Tb927.1.4680 Kinetochore interacting protein 6 in Trypanosoma brucei

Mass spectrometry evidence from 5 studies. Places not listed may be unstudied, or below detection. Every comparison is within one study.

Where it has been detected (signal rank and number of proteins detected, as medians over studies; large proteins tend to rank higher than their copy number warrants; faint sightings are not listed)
- bloodstream-form parasites (Trypanosoma brucei brucei with Mus musculus)	#1400 of 5300 (1 study)
- cultured cells	#2500 of 3600 (2 studies, 2400 to 2600)
- bloodstream form	#2600 of 3900 (1 study)

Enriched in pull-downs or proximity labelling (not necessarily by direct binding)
- eYFP-MVP1 pull-down vs untagged parental control, Triton X-100 high salt [anti-GFP pull-downs from procyclic-form Trypanosoma brucei brucei cells]: 2.7× (n=3)
- eYFP-MVP1 pull-down vs untagged parental control, Triton X-100 low salt [anti-GFP pull-downs from procyclic-form Trypanosoma brucei brucei cells]: 3.1× (n=3)